## QSOX1 – Sulfhydryl oxidase in Canis lupus

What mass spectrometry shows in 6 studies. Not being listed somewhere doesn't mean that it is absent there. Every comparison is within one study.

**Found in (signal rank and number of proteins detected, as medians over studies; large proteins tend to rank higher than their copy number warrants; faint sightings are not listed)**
- cerebrospinal fluid: rank 180 of 1000 (1 study)
- blood plasma: rank 120 of 220 (1 study)
- mammary tumor: rank 830 of 2000 (1 study)

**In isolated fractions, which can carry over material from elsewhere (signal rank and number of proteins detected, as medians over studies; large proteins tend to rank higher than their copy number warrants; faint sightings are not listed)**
- cerebrospinal fluid, SEC fraction 5: rank 120 of 1200 (1 study)
- blood serum, depleted of abundant proteins: rank 78 of 370 (1 study)
- cerebrospinal fluid, SEC fraction 4: rank 140 of 1100 (1 study)
- cerebrospinal fluid, depleted of abundant proteins: rank 180 of 1100 (1 study)
- adipose-derived mesenchymal stem cells, culture medium: rank 150 of 770 (1 study)
- cerebrospinal fluid, extracellular vesicles: rank 240 of 1300 (1 study)

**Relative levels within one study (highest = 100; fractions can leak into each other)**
- fractions of cerebrospinal fluid: SEC fraction 5 100, SEC fraction 4 79, whole 57, depleted of abundant proteins 49, down to extracellular vesicles 38

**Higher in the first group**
- uncomplicated babesiosis vs healthy — serum of domestic dogs — 1.6x (n=18)
- complicated babesiosis vs healthy — serum of domestic dogs — 1.7x (n=14)

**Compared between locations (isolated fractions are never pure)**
- SEC fraction 3 vs SEC fraction 4 — pooled cerebrospinal fluid from dogs — 2.6x lower (n=3)
- SEC fraction 3 vs SEC fraction 5 — pooled cerebrospinal fluid from dogs — 3x lower (n=3)